## CAF130 (Protein CAF130), Saccharomyces cerevisiae [P53280]

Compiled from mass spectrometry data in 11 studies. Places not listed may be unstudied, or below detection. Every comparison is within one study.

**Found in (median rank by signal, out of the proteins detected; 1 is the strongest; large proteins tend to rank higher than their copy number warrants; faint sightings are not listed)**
• cultured cells: no. 2200 of 3600 (7 studies, 270 to 2800)

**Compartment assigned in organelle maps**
• nucleus: yeast cells

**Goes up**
• Saccharomyces cerevisiae BY4741 cells | 2 h glycerol at 37°C vs glucose, wild type | 1.6x (n=4)

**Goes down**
• Saccharomyces cerevisiae anchor-away strain cells | 42 °C for 30 min vs 25 °C, Hsf1-depleted Msn2/4-deleted cells | 2.3x (n=3)
• clarified lysate of Saccharomyces cerevisiae BY4742 cells from log-phase culture | desiccated and rehydrated soluble fraction vs total lysate | 1.7x (n=3)

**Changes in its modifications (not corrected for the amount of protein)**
• S1042 phosphorylation (P53280): Saccharomyces cerevisiae wild-type cells grown in synthetic dextrose complete medium | nitrogen starvation vs exponential growth, wild type | 1.6x lower (n=6)
• S623 phosphorylation (P53280): Saccharomyces cerevisiae wild-type cells grown in synthetic dextrose complete medium | nitrogen starvation vs exponential growth, wild type | 1.6x higher (n=6)